# Glycine max ACB domain-containing protein (GLYMA_09G214500)

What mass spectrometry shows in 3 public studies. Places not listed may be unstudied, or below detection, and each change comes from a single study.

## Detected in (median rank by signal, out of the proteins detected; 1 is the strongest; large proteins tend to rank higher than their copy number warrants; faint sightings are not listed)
- alternative protein food	no. 640 of 4300 (1 study)
- leaf	no. 1600 of 7200 (1 study)
- tempeh (microbial community with Glycine max)	no. 620 of 1100 (1 study)